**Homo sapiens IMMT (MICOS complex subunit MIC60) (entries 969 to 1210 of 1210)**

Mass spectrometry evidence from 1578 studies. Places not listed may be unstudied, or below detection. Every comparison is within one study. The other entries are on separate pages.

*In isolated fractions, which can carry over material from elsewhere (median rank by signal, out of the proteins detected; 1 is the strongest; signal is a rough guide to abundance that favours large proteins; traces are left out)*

liver, low-speed pellet | #290 of 3600 (1 study)
REH cells, cell surface | #230 of 2300 (1 study)
KOPN-8 cells, cell surface | #230 of 2100 (1 study)
16HBE14o- cells, microvesicles | #310 of 3800 (1 study)
A549 cells, nucleus | #200 of 1500 (1 study)
Huh7 cells, nucleus | #330 of 4200 (1 study)
hippocampus, RIPA buffer extract | #330 of 4200 (1 study)
HBEC34-KT cells, culture medium | #360 of 5000 (1 study)
NLF cells, plasma membrane | #340 of 4300 (1 study)
brain microvessels, microvessels | #210 of 1600 (1 study)
plasma cells, cell surface | #310 of 3500 (1 study)
cerebral cortex, insoluble fraction | #180 of 1200 (1 study)
Kelly cells, plasma membrane | #310 of 3400 (1 study)
umbilical vein endothelial cells, mitochondria | #290 of 2900 (1 study)
Huh7 cells, cytoplasm | #410 of 5700 (1 study)
KG-1a cells, SMA-resistant membranes | #280 of 2700 (1 study)
lung, insoluble fraction | #210 of 1400 (1 study)
Ewing sarcoma xenograft tumors, plasma membrane (Homo sapiens with Mus musculus) | #240 of 1800 (1 study)
trophectoderm stem cells, cell surface | #180 of 1000 (1 study)
MDA-MB-231 cells, mitochondria | #260 of 2100 (1 study)
UM-UC-3 cells, extracellular matrix | #140 of 650 (1 study)
skin, amyloid fibril extract | #240 of 1900 (1 study)
retina, lysis buffer extract | #380 of 4400 (1 study)
T24 cells, extracellular matrix | #170 of 880 (1 study)
HCT116 cells, nucleus | #350 of 3500 (3 studies, 240 to 390)
hippocampus, lysis buffer extract | #380 of 4300 (1 study)
U2OS cells, nucleus | #240 of 1600 (1 study)
HEK293T cells, FUS droplets | #290 of 2400 (1 study)
skin, soluble ECM extract | #160 of 700 (1 study)
glomerulus, extracellular matrix-enriched fraction | #200 of 1100 (1 study)
kidney tubulointerstitium, extracellular matrix-enriched fraction | #240 of 1500 (1 study)
myeloma plasma cells, cell surface | #280 of 2000 (1 study)
brain, extracellular matrix | #220 of 1200 (1 study)
cerebral cortex, synaptosomes | #180 of 840 (1 study)
Jurkat cells, nucleus | #280 of 1900 (1 study)
MCF-7 cells, extracellular vesicles | #300 of 2100 (1 study)
SU-DHL-5 cells, chromatin | #380 of 3400 (1 study)
IMR-90 cells, insoluble fraction | #570 of 7300 (1 study)
fetal cortex cerebroids, insoluble extracellular matrix fraction | #340 of 2500 (1 study)
MCF-12F cells, mitochondria | #320 of 2100 (1 study)
MCF7 cells, nucleus | #220 of 980 (1 study)
naive pluripotent stem cells, chromatin | #520 of 5600 (1 study)
fibroblasts, mitochondria-enriched membranes | #390 of 3100 (1 study)
angular gyrus, Sarkosyl-soluble fraction | #460 of 4000 (1 study)
frontal cortex, extracellular matrix | #220 of 900 (1 study)
MDA-MB-231 cells, extracellular vesicles | #340 of 2000 (1 study)
HEK293T cells, microsomes | #600 of 6400 (1 study)
NGP cells, plasma membrane | #560 of 5500 (1 study)
apoptotic bodies, extracellular vesicles | #370 of 2200 (1 study)
U2OS cells, microtubule-enriched residue | #420 of 2800 (1 study)
bronchial epithelial cells, mucus | #500 of 4000 (1 study)
NBL-S cells, plasma membrane | #570 of 4800 (1 study)
MM.1S cells, cell surface | #450 of 2900 (1 study)
substantia nigra, neuromelanin granules | #360 of 1800 (1 study)
MRC-5 cells, membranes | #460 of 2800 (1 study)
T47D cells, mitochondria | #390 of 2100 (1 study)
iPSC-derived motor neurons, synaptosomes | #520 of 3300 (1 study)
brain, sarkosyl-insoluble fraction | #460 of 2500 (1 study)
BLaER1 cells, chromatin | #640 of 4800 (1 study)
stomach, ultrafiltrate below 10 kDa | #380 of 1700 (1 study)
MDA-MB-231 cells, membranes | #620 of 4300 (1 study)
nasal epithelial cells, mucus | #610 of 4000 (1 study)
IMR-90 cells, lysosomes | #360 of 1300 (1 study)
BEAS-2B cells, cytoplasm | #610 of 3800 (1 study)
HEK293T cells, lysosomes | #520 of 2700 (1 study)
engineered vascular tissue, soluble extract | #900 of 8100 (1 study)
blood plasma, depleted of abundant proteins | #590 of 3500 (2 studies, 500 to 690)
virions (Zaire ebolavirus with Homo sapiens) | #580 of 3300 (1 study)
C-33 A cells, cytoplasm | #500 of 2300 (1 study)
HEK293 cells, chromatin | #700 of 4500 (1 study)
K562 cells, lysosomal insoluble fraction | #660 of 3600 (1 study)
myoblasts, membranes | #600 of 3000 (1 study)
HAP1 cells, nucleus | #550 of 2400 (1 study)
PC-3 cells, extracellular vesicles | #660 of 3600 (1 study)
Jurkat cells, extracellular vesicles | #750 of 4600 (1 study)
virions (Human betaherpesvirus 5 with Homo sapiens) | #590 of 2800 (1 study)
K562 cells, mitochondria soluble fraction | #540 of 2200 (1 study)
KM12L4a cells, culture medium | #620 of 2700 (1 study)
3D bone model, culture medium | #590 of 2300 (1 study)
HIPEC cells, extracellular vesicles | #600 of 2200 (1 study)
pancreatic cancer cell lines, cell surface | #770 of 3600 (1 study)
BEAS-2B cells, nucleus | #780 of 3600 (1 study)
16HBE14o- cells, microvesicles (Homo sapiens with Mycobacteroides abscessus) | #940 of 4500 (1 study)
lung, soluble fraction | #670 of 2300 (1 study)
NB-EBC1 cells, plasma membrane | #1000 of 5000 (1 study)
brain microvascular endothelial cells, extracellular vesicles | #770 of 2900 (1 study)
T128 cells, cell surface | #760 of 2800 (1 study)
LNCaP cells, extracellular vesicles | #940 of 3800 (1 study)
vascular smooth muscle cells, extracellular vesicles | #1000 of 3900 (1 study)
iPSC-derived astrocytes, culture medium | #920 of 3100 (1 study)
A549 cells, early endosomes (Homo sapiens with Influenza A virus) | #2000 of 7400 (1 study)
A549 cells, late endosomes (Homo sapiens with Influenza A virus) | #2200 of 7200 (1 study)

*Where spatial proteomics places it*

mitochondrion | U2OS cells, NCI-H1568 cells, NCI-H1975 cells, NCI-H2009 cells, NCI-H727 cells, MRC-5 cells, fibroblasts, liver, HEK293 cells, SGBS adipocytes, iNeurons, A549 cells
mitochondrial membrane | HCC827 cells, MCF7 cells, NCI-H322 cells, U251 cells

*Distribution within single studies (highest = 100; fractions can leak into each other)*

fractions of HEK293 cells: crude membranes 100, plasma membrane 83, whole 75, cytosol 4
Kupffer cells 100, hepatocytes 97, hepatic stellate cells 45, liver sinusoidal endothelial cells 33
SUP-B15 cells cell surface 100, BV-173 cells cell surface 93, SEM cells cell surface 58, TOM-1 cells cell surface 58, down to KOPN-8 cells cell surface 30
HL-60 cells 100, PLB-985 cells 63, NB4 cells 61, Kasumi-1 cells 58, down to KG-1a cells 30
SU.86.86 cells 100, TT cells 91, KYSE-270 cells 78, COR-L24 cells 43
fractions of trophectoderm stem cells: nanovesicles 100, whole 31, extracellular vesicles 2
SNU-387 cells 100, PLC/PRF/5 cells 93, HepG2 cells 88, HuH-1 cells 76, down to HLE cells 49
lung cancer cell lines culture medium 100, pancreatic cancer cell lines culture medium 75, cancer-associated fibroblasts culture medium 68, colorectal cancer cell lines culture medium 53
AsPC-1 cells 100, PANC-1 cells 99, SW1990 cells 79, Panc 10.05 cells 71, down to HPAC cells 52
SNU-387 cells 100, PH5CM-LTb1 cells 96, PLC/PRF/5 cells 94, PH5CH-LTm cells 91, down to HLE cells 50
KURAMOCHI cells 100, OVSAHO cells 77, CaOV3 cells 72, IGROV1 cells 61, down to ES-2 cells 38
bone marrow reticulocytes 100, reticulocytes 1
MCF10A cells 100, MDA-MB-231 cells 59, BT-549 cells 43
fractions of HEK293T cells: whole 100, SEC61b-positive ER membrane vesicles 77, microsomes 40
fractions of MDA-MB-231 cells: motile vesicles 100, blebbisomes 84, large extracellular vesicles 37, small extracellular vesicles 1

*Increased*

primary human brain astrocytes cultured from healthy cortical tissue | HIV-1 and SARS-CoV-2 co-infection vs mock | 1.4-fold (n=3)
human bone marrow-derived mesenchymal stromal cells expanded in culture | adipogenic differentiation (14 days) vs undifferentiated | 2.1-fold (n=5)
human bone marrow reticulocytes vs human circulating reticulocytes isolated from peripheral blood | bone marrow (immature) reticulocytes vs circulating reticulocytes | 100-fold (n=4)
10-week cortical organoids differentiated from human induced pluripotent stem cells vs human induced pluripotent stem cells (UCLiOO017-A-1 line) | cortical organoids (IDMA medium) vs undifferentiated iPSCs | 2.3-fold (n=3)
10-week cortical organoids differentiated from human induced pluripotent stem cells vs human induced pluripotent stem cells (UCLiOO017-A-1 line) | cortical organoids (BrainPhys medium) vs undifferentiated iPSCs | 2.2-fold (n=3)
adipocytes differentiated in culture from stromal vascular fraction cells of human subcutaneous adipose tissue | rosiglitazone vs solvent control | 2.6-fold (n=7)
human HCC827 lung adenocarcinoma cells | gefitinib-resistant HCC827/GR vs parental HCC827 | 1.6-fold (n=3)
human Huh7 hepatoma cells | MERS-CoV infection (24 h) vs mock | 1.6-fold (n=3)
H9 human embryonic stem cells differentiating into induced neurons by NGN2 induction | day 4 vs day 0 of neuronal differentiation | 1.3-fold (n=2)
H9 human embryonic stem cells differentiating into induced neurons by NGN2 induction | day 6 vs day 0 of neuronal differentiation | 1.3-fold (n=2)
H9 human embryonic stem cells differentiating into induced neurons by NGN2 induction | day 8 vs day 0 of neuronal differentiation | 1.4-fold (n=2)
H9 human embryonic stem cells differentiating into induced neurons by NGN2 induction | day 10 vs day 0 of neuronal differentiation | 1.6-fold (n=2)
H9 human embryonic stem cells differentiating into induced neurons by NGN2 induction | day 12 vs day 0 of neuronal differentiation | 1.5-fold (n=2)
human iPSC-derived NGN2-induced glial-free excitatory neurons (igNeurons) differentiated from iPSCs | 9 days of differentiation vs undifferentiated iPSCs | 1.6-fold (n=3)
human iPSC-derived NGN2-induced glial-free excitatory neurons (igNeurons) differentiated from iPSCs | day 40 neurons vs undifferentiated iPSCs | 2.9-fold (n=3)
infrarenal abdominal aorta tissue from human adults | aneurysm tissue without thrombus vs control aorta | 1.6-fold (n=5)
human iPSC-derived cardiomyocytes | day 60 vs day 5 of maturation, wild type | 2.5-fold (n=3)
human iPSC-derived cardiomyocytes | day 60 vs day 5 of maturation, cTnC D65A mutant | 1.8-fold (n=3)
human KOLF2.1J iPSCs differentiated into neurons in culture | day 21 of neuronal differentiation vs undifferentiated iPSCs | 1.7-fold (n=5)
human NGN3-inducible iPSC-derived neurons (NGN3m line) differentiated in culture | day 5 vs day 0 of doxycycline-induced NGN3 differentiation | 1.8-fold (n=3)
human Ff-I01 iPSCs differentiated into hepatocyte-like cells in 2D culture | day 7 of differentiation vs day 0 iPSCs | 1.6-fold (n=3)
human Ff-I01 iPSCs differentiated into hepatocyte-like cells in 2D culture | day 11 of differentiation vs day 0 iPSCs | 1.4-fold (n=3)
human Ff-I01 iPSCs differentiated into hepatocyte-like cells in 2D culture | day 13 of differentiation vs day 0 iPSCs | 1.5-fold (n=3)
human Ff-I01 iPSCs differentiated into hepatocyte-like cells in 2D culture | day 17 of differentiation vs day 0 iPSCs | 2.2-fold (n=2)
human Ff-I01 iPSCs differentiated into hepatocyte-like cells in 2D culture | day 21 of differentiation vs day 0 iPSCs | 1.4-fold (n=3)
human K562 cells | 10-fold excess cysteine vs complete medium (24 h) | 1.6-fold (n=4)
iPSC-derived kidney organoids at day 20 of differentiation | hypoxia (1% O2, 48 h) vs normoxia at day 20 | 2-fold (n=4)
immortalized human KM155C25 skeletal muscle satellite cells | differentiation day 1 (24 h) vs proliferating myoblasts (day -1) | 1.3-fold (n=3)
immortalized human KM155C25 skeletal muscle satellite cells | differentiation day 2 (48 h) vs proliferating myoblasts (day -1) | 1.3-fold (n=3)
immortalized human KM155C25 skeletal muscle satellite cells | differentiation day 3 (72 h) vs proliferating myoblasts (day -1) | 1.4-fold (n=3)
immortalized human KM155C25 skeletal muscle satellite cells | differentiation day 4 (96 h) vs proliferating myoblasts (day -1) | 1.5-fold (n=3)
human LNCaP cells | compound T (48 h) vs DMSO | 1.5-fold (n=3)
serum-free culture medium of human MDA-MB-231 breast cancer cells | palbociclib (7 days) vs DMSO | 1.5-fold (n=3)
human PANC-1 pancreatic cancer cells | RMC-7977 (168 h) vs DMSO | 1.9-fold (n=3)
pancreatic cells differentiated in vitro from human embryonic stem cell line HUES8 | day 59 duct-like organoids vs day 13 pancreatic progenitors | 1.3-fold (n=3)
human PaTu-8902 pancreatic cancer cells | 500 nM brequinar (7 days) vs DMSO | 1.3-fold (n=3)
bioprinted 3D vascularized placenta barrier tissue models made from primary human trophoblasts and stroma cells | late-stage vs early-stage model | 2.2-fold (n=3)
human SH-SY5Y neuroblastoma cells | retinoic acid in 10% FBS for 6 days vs undifferentiated | 2-fold (n=3)
human SH-SY5Y neuroblastoma cells | retinoic acid then retinoic acid plus TPA in 10% FBS for 6 days vs undifferentiated | 1.5-fold (n=3)
human SH-SY5Y neuroblastoma cells | retinoic acid in 3% FBS for 6 days vs undifferentiated | 1.8-fold (n=3)
human SH-SY5Y neuroblastoma cells | differentiation for 10 days vs undifferentiated, wild type | 1.7-fold (n=3)
patient-derived SU-DIPGXIII diffuse midline glioma cells | FB23-2 (8 µM, 24 h) vs DMSO | 1.8-fold (n=3)
human SW620 colorectal cancer cells | oxaliplatin vs untreated, both with scramble siRNA | 1.7-fold (n=3)
human SW620 colorectal cancer cells | oxaliplatin vs untreated, both with OGT knockdown | 2-fold (n=3)
human THP-1 cells | Semliki Forest virus infection vs mock | 1.9-fold (n=4)
PMA-differentiated human THP-1 macrophages | MVA infection (12 h) vs mock-infected (12 h) | 1.4-fold (n=2)
PMA-differentiated human THP-1 macrophages | MVA infection with cytosine arabinoside (12 h) vs mock-infected (12 h) | 1.4-fold (n=2)
PMA-differentiated human THP-1 macrophages vs human THP-1 cells | PMA-differentiated M0 macrophages vs undifferentiated THP-1 monocytes | 2.2-fold (n=3)
human U937 promonocytic cells | DON vs untreated | 1.5-fold (n=3)
human U937 promonocytic cells | DON plus prostratin vs untreated | 1.5-fold (n=3)
human UM-Chor1 chordoma cells expressing Cas9 | TBXT-inhibiting DARPin D4 vs control DARPin E3_5, both with IGFBP3 knockout | 1.5-fold (n=3)

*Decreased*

human acute myeloid leukaemia cells | TGS1 knockdown vs control shRNA | 1.6-fold (n=3)
ascending colon biopsies from pediatric patients | ulcerative colitis affected area vs control | 1.5-fold (n=30)
primary B cells isolated from human peripheral blood and cultured | EBV infection (4 days) vs uninfected | 1.3-fold (n=3)
primary B cells isolated from human peripheral blood and cultured | EBV infection (7 days) vs uninfected | 1.3-fold (n=3)
human BT-549 breast cancer cells vs human MCF-10A breast epithelial cells | BT-549 triple-negative breast cancer cells vs non-tumorigenic MCF-10A cells | 2.3-fold (n=9)
brain microvessels isolated from post-mortem human cortex | development group (neonates and infants) vs children and adults | 1.7-fold (n=10)
extracellular vesicles isolated from the interstitium of human colon tissue | colon tumour vs non-tumour mucosa | 1.6-fold (n=10)
human HEK293T cells | cysteine-free medium vs complete medium (24 h) | 2.8-fold (n=4)
lysosomes purified from human HEK293T cells | LYSET knockout vs wild type | 1.6-fold (n=3)
immature hepatocytes (day 16 of differentiation) derived from human embryonic stem cells | HNF4A DNA-binding domain deletion vs wild type, at day 16 | 1.7-fold (n=4)
human HT-29 colorectal adenocarcinoma cells | 25 µM mitragynine (24 h) vs DMSO vehicle | 1.5-fold (n=5)
polysomes isolated from human Huh7 cells | poliovirus (4 h) vs mock | 2-fold (n=3)
intestinal biopsies (ileum or colon) from newly diagnosed, treatment-naive patients and healthy controls | Crohn's disease vs healthy control | 1.5-fold (n=67)
lysosomes isolated by Lyso-IP from human K562 CRISPRi cells (total lysosomal extract) | MYLIP knockdown vs non-targeting control | 1.4-fold (n=3)
membrane proteins from human lung adenocarcinoma cell lines | CL1-5 cell line vs CL1-0 cell line | 2.3-fold (n=3)
human MDA-MB-231 breast cancer cells | NEDD4 siRNA knockdown vs control siRNA | 1.4-fold (n=3)
human MDA-MB-231 triple-negative breast cancer cells | TR-57 (150 nM, 48 h) vs DMSO vehicle | 1.7-fold (n=11)
human MDA-MB-231 breast cancer cells vs human MCF-10A breast epithelial cells | MDA-MB-231 triple-negative breast cancer cells vs non-tumorigenic MCF-10A cells | 1.7-fold (n=9)
WHO grade I meningioma tumour tissue from patients | formalin-fixed paraffin-embedded vs fresh frozen preservation | 2.6-fold (n=8)
human SKBR3 cells | 10-fold excess cysteine vs complete medium (24 h) | 2.6-fold (n=3)
sonicate fluid from arthroplasty components removed at revision surgery from people | periprosthetic joint infection vs non-infectious arthroplasty failure | 4-fold (n=24)

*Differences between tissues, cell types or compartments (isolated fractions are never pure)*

guanidine-HCl extracts of thoracic aortic aneurysm tissue from patients | anion exchange early peak vs protein extract | 4.5-fold lower (n=3)
guanidine-HCl extracts of thoracic aortic aneurysm tissue from patients | anion exchange late peak vs early peak | 4.8-fold higher (n=3)
extracellular vesicles isolated by density gradient from postmortem brain tissue of individuals with Alzheimer's disease | density fraction 4 (endo-lysosomal-enriched EVs) vs fraction 1 (plasma membrane-enriched EVs) | 2-fold higher (n=8)
extracellular vesicles isolated by density gradient from postmortem brain tissue of individuals with Alzheimer's disease | density fraction 7 (mitochondria-enriched EVs) vs fraction 4 (endo-lysosomal-enriched EVs) | 12-fold higher (n=8)
extracellular vesicles isolated by density gradient from postmortem brain tissue of individuals with Alzheimer's disease | density fraction 8 vs fraction 1 | 42-fold higher (n=5)
archival FFPE triple-negative breast cancer tissue, laser-microdissected cellular neighborhoods | immune-enriched vs tumor-enriched cellular neighborhood | 1.7-fold lower (n=4)
Homo sapiens CD4+ T cells | nucleus vs cytosol, resting cells | 7.6-fold higher (n=3)
Homo sapiens CD4+ T cells | membrane/organelle fraction vs cytosol, resting cells | 5.1-fold higher (n=3)
Homo sapiens cultured cells | nucleus vs cytoplasm in mock-infected cells | 5.3-fold higher (n=4)
Homo sapiens | cultured fibroblasts vs cultured keratinocytes | 3.4-fold lower (n=5)
Homo sapiens | fibroblastic focus vs adjacent alveoli | 2-fold lower (n=6)
laser-capture microdissected formalin-fixed lung tissue from humans | fibroblastic foci vs IPF alveoli | 2.4-fold higher (n=12)
Homo sapiens foreskin fibroblasts | nuclear vs cytoplasmic fraction, mock-infected | 67-fold higher (n=3)
Homo sapiens HEK293 cells | cytosol vs whole cell lysate | 14-fold lower (n=3)
Homo sapiens HEK293F cells | nuclear fraction vs cytoplasmic fraction | 70-fold higher (n=4)
human HEK293T cells expressing cleavable epitope-tagged REEP5 | microsomes vs cell lysate | 2.2-fold lower (n=3)
human HEK293T cells expressing cleavable epitope-tagged SEC61b | microsomes vs cell lysate | 2.5-fold lower (n=3)
Homo sapiens | HT-29 cells vs iPSCs | 1.4-fold higher (n=3)
Homo sapiens iPSC-derived cortical neurons | neurites vs somata, wild-type ZNF804A | 1.6-fold lower (n=5)
extracellular vesicles from conditioned medium of human Jurkat cells | 100,000 g pellet vs 10,000 g pellet | 18-fold lower (n=3)
Homo sapiens | KURAMOCHI vs NIHOVCAR3 cells | 1.8-fold higher (n=6)
Homo sapiens | liver sinusoidal endothelial cells vs hepatocytes | 3-fold lower (n=3)
Homo sapiens | low-density vs normal-density neutrophils, both after surgery | 2.8-fold higher (n=4)
extracellular vesicles from human MDA-MB-231 breast cancer cells | MoVes vs small EVs | 320-fold higher (n=3)
human neural stem cells | nucleus vs whole cell input | 1.6-fold lower (n=4)
Homo sapiens | hSYN1::dTomato+ neurons vs SOX2::EGFP+ progenitors at day 40 | 1.3-fold higher (n=3)
Homo sapiens | stroma vs tumor epithelium | 2.4-fold lower (n=15)
Homo sapiens | PC3 vs 22RV1 cells, both vehicle controls in full medium | 1.9-fold higher (n=2)
Homo sapiens | SCC-25 cells vs HSC-6 cells | 1.5-fold lower (n=3)
Homo sapiens | tumor cell compartment vs stroma compartment, primary tumor | 14-fold higher (n=12)
Homo sapiens | subacromial bursa vs supraspinatus tendon | 1.6-fold higher (n=7)
human SW480 colorectal cancer cells | small membrane-bound remnants vs cell lysate | 19-fold lower (n=3)
human SW620 colorectal cancer cells | small membrane-bound remnants vs cell lysate | 22-fold lower (n=3)
Homo sapiens trophectoderm stem cells | extruded nanovesicles vs whole cell lysate | 2.4-fold higher (n=5)
Homo sapiens trophectoderm stem cells | extracellular vesicles vs whole cell lysate | 13-fold lower (n=6)
laser-microdissected formalin-fixed post-mortem human brain tissue | white matter vs cortex in control brain | 1.9-fold lower (n=3)

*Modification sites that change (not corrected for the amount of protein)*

K102 GlyGly(K) remnant of ubiquitin and ISG15 conjugation (Q16891): lipid droplets isolated from oleic acid-treated, Mycobacterium tuberculosis-infected human THP-1 macrophages | ISG15 knockdown vs control | quantified only in Control (n=3)
K211 acetylation (Q16891): human HAP1 cells | HDAC3 knockout with catalytically inactive HDAC3 vs wild type | 1.4-fold lower (n=3)
K304 acetylation (Q16891): human HAP1 cells | HDAC3 knockout with catalytically inactive HDAC3 vs wild type | 1.4-fold lower (n=3)
K313 acetylation (Q16891): human HAP1 cells | HDAC3 knockout with catalytically inactive HDAC3 vs wild type | 1.7-fold lower (n=3)
K427 acetylation (Q16891): human HAP1 cells | HDAC3 knockout with catalytically inactive HDAC3 vs wild type | 1.7-fold lower (n=3)
S103 phosphorylation (Q16891): FACS-sorted erythroid cells from in vitro differentiation of human CD34+ hematopoietic stem and progenitor cells | orthochromatic stage vs polychromatophilic stage | 4.4-fold higher (n=4)
S103 phosphorylation (Q16891): human retinal pigment epithelial cells | USP7 inhibitor (2 h) vs untreated | 1.5-fold higher (n=3)
S106 phosphorylation (Q16891): human D425 medulloblastoma cells | bFGF (50 ng/ml, 5 min) vs PBS, both with Prostetin pretreatment | 1.5-fold lower (n=3)
S193 phosphorylation (Q16891): human skin-derived mast cells cultured from skin | SCF (30 min) vs untreated | quantified only in SCF 30 min (n=3)
S193 phosphorylation (Q16891): human skin-derived mast cells cultured from foreskin tissue | SCF (30 min) vs untreated | quantified only in SCF 30 min (n=3)
S34 phosphorylation (Q16891): human hepatocellular carcinoma cells, phosphopeptide-enriched | glucagon vs vehicle | 4.6-fold higher (n=4)
S388 phosphorylation (Q16891): human DLD-1 cells | 10% serum (10 min) vs untreated | 8-fold lower (n=4)
S388 phosphorylation (Q16891): human HepG2 cells | 10% serum (10 min) vs untreated | 16-fold lower (n=4)
S388 phosphorylation (Q16891): human MCF7 breast cancer cells | tamoxifen-resistant (TAMR) vs parental, both serum-starved and unstimulated | 6-fold higher (n=3)
S388 phosphorylation (Q16891): human ML-1 cells | 10% serum (10 min) vs untreated | 9.3-fold lower (n=4)
S388 phosphorylation (Q16891): human pancreatic ductal adenocarcinoma cells | copanlisib plus subasumstat (24 h) vs vehicle control (24 h) | 1.5-fold higher (n=3)
S388 phosphorylation (Q16891): human U937 cells (control clones) | TNF (3 h) vs DMSO vehicle | 5.6-fold higher (n=7)
S390 phosphorylation (Q16891): human DLD-1 cells | 10% serum (10 min) vs untreated | 7.5-fold lower (n=4)
S390 phosphorylation (Q16891): human HaCaT cells | 10% serum (10 min) vs untreated | 2.4-fold lower (n=4)
S390 phosphorylation (Q16891): human HepG2 cells | 10% serum (10 min) vs untreated | 18-fold lower (n=4)
S390 phosphorylation (Q16891): human MIA PaCa-2 cells | 10% serum (10 min) vs untreated | 5.9-fold lower (n=4)
S390 phosphorylation (Q16891): human PANC-1 pancreatic carcinoma cells | vvDD-IL2 vaccinia virus infection vs mock | 1.5-fold lower (n=4)
S528 phosphorylation (Q16891): human BT-474 cells | 10% serum (10 min) vs untreated | 3.4-fold lower (n=4)
S528 phosphorylation (Q16891): human pancreatic ductal adenocarcinoma cells | copanlisib plus subasumstat (24 h) vs vehicle control (24 h) | 1.6-fold higher (n=3)
T587 phosphorylation (Q16891): human ML-1 cells | 10% serum (10 min) vs untreated | 13-fold lower (n=4)